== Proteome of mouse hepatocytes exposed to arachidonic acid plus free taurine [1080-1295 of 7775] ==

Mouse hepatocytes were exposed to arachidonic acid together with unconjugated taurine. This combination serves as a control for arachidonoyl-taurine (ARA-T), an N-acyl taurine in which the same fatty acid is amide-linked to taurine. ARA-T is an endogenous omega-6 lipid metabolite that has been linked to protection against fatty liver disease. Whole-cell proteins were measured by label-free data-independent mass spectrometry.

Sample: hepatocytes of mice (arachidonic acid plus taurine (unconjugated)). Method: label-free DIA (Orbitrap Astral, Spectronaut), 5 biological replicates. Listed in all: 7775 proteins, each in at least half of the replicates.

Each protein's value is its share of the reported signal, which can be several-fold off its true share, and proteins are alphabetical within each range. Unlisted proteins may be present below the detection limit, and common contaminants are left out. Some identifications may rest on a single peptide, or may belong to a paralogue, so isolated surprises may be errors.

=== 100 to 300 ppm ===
- Actr3
- Arpc2
- Bche
- Bcl2l13
- Cct2
- Cct3
- Cmas
- Dars1
- Faf2
- Ghitm
- H2ax
- Hal
- Hdhd5
- Hp
- Htatip2
- Iah1
- Khsrp
- Mettl26
- Mrpl37
- Myo16
- Pa2g4
- Pebp1
- Pex11a
- Phyhip
- Pon2
- Psmd14
- Pura
- Scarb1
- Serbp1
- Serpinc1
- Slc25a12
- Snrpa
- Snrpg
- Taf5
- Taldo1
- Tmx1

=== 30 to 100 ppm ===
- Abca6
- Abcb4
- Abcb8
- Abcc2
- Acaca
- Acsf3
- Akr1c19
- Alad
- Alcam
- Alk
- Amdhd1
- Anxa7
- Ap2s1
- Aqp9
- Arl8b
- Asah1
- Atl2
- Atp11a
- Atp6v0d1
- Atp6v1a
- Banf1
- Capza1
- Cavin2
- Cct6a
- Cct7
- Ccz1
- Cd1d1
- Cltb
- Clu
- Copa
- Cox20
- Cpne3
- Crat
- Ctnna1
- Ctnnd1
- Cyp17a1
- Cyp2c68
- Cyp2d9
- Dap3
- Ddx1
- Ddx21
- Dguok
- Dhfr
- Dhrs7b
- Dhx15
- Dido1
- Dkc1
- Dpm1
- Dstn
- Egfr
- Eif2s1
- Eif4g1
- Erh
- Erlin2
- Exoc1
- Fads2
- Fis1
- Fkbp8
- Flnb
- G6pc1
- Gckr
- Gna11
- Gnai2
- Gphn
- Gsta4
- Gusb
- Hdgf
- Hdhd2
- Hmga1
- Hp1bp3
- Hsd3b7
- Htra2
- Ifitm3
- Ins1
- Isoc2b
- Itgb1
- Kdelr2
- Kgd4
- Khdrbs1
- Khk
- Kynu
- Lgmn
- Lima1
- Lmf1
- Lmnb2
- Lonp2
- Lpgat1
- Lrp1
- Lrpap1
- Lss
- M6pr
- Man2b1
- Me1
- Mia3
- Mmaa
- Mrpl11
- Mrpl14
- Mrpl21
- Mrpl39
- Mrpl9
- Mrps15
- Mrps22
- Mrps23
- Mrrf
- mt-Nd2
- Mthfsl
- Mtmr10
- Myo6
- Nat10
- Nme3
- Nop58
- Nucb1
- Numa1
- Pcyt2
- Pdcd6
- Pdk2
- Pex13
- Pnpo
- Poldip2
- Ppp1ca
- Prdx2
- Prkar2a
- Psma4
- Psma7
- Psmc1
- Psmc2
- Psmc3
- Psmc4
- Psmc5
- Psmd12
- Psme1
- Ptcd3
- Rala
- Rbm14
- Romo1
- Rpl29
- Rras
- Rtcb
- Sap18
- Scarb2
- Sco1
- Scpep1
- Sdf2l1
- Sdhd
- Sec23a
- Sec31a
- Sec62
- Septin7
- Serpina3k
- Serpina3n
- Sf3b1
- Sf3b3
- Sfxn3
- Sfxn5
- Slc22a1
- Slc25a23
- Slc25a45
- Slc35a3
- Slc35d1
- Slc39a14
- Slc4a4
- Snrpd1
- Sptbn1
- Srpra
- Srsf10
- Sts
- Sugct
- Surf6
- Taco1
- Timm10
- Timm8b
- Tm9sf4
- Tmed2
- Tmem258
- Top1
- Tor1aip2
- Tsfm
- Ufl1
- Ugt2b35
- Zzef1